== Portal vein serum metabolites of cynomolgus macaques on a high-fat high-sugar diet versus chow ==

Aged male cynomolgus macaques were switched from standard chow to a high-fat high-sugar diet for about 15 months, after which they showed prediabetic signs. They were compared with chow-fed healthy animals of similar age. Serum from the hepatic portal vein, which carries blood from the intestine to the liver, was profiled by targeted LC-MS/MS of hydrophilic metabolites in positive ion mode.

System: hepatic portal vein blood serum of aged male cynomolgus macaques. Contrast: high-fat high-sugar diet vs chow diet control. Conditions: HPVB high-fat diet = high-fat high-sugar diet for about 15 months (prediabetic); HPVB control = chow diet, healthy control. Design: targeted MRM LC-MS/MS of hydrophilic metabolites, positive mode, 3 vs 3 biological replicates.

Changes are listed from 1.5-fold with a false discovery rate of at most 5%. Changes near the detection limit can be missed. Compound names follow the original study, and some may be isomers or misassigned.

Of 212 compounds tested, 7 were higher and 1 lower in “HPVB high-fat diet” than in “HPVB control”.

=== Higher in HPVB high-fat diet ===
metabolite,factor,replicates_agreeing
CAR 8:1,67×,3/3
CAR 14:1,23×,3/3
CAR 17:1;DC,10×,3/3
CAR 15:0;DC,8.2×,3/3
CAR 12:1,7.2×,3/3
CAR 14:2,5.6×,3/3
CAR 14:0;OH,5.2×,3/3

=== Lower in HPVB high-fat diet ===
molecule,factor,replicates_agreeing
5-Oxoproline,5.2×,3/3

Eight of the nine changes are acylcarnitines, mostly unsaturated, hydroxylated or dicarboxylic species, pointing to altered fatty acid handling and oxidation under the diet. The very large fold for CAR 7:1 reflects that it is barely detected in chow-fed animals. 5-Oxoproline, part of the glutathione cycle, is lower on the diet.